CASP6 Caspase-6, Gallus gallus

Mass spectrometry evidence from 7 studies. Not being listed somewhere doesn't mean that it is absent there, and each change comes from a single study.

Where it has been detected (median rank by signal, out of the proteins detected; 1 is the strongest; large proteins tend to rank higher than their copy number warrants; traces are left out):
* liver [rank 2000 of 5300 (1 study)]
* chondrogenic micromass culture [rank 2500 of 5900 (1 study)]
* DT40 cells [rank 2700 of 5100 (2 studies, 2100 to 3300)]
* midbrain [rank 3400 of 5800 (1 study)]
* bursa of Fabricius (Gallus gallus with Reticuloendotheliosis virus) [rank 3500 of 5600 (1 study)]

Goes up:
* day 6 vs day 1 of chondrogenic culture, in chondrogenic micromass cultures from chicken embryonic limb bud chondroprogenitor cells: 2.3-fold (n=3)

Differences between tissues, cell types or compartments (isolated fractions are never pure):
* migrasomes (collagen) vs cell body, in Gallus gallus embryo cells: 1.4-fold lower (n=3)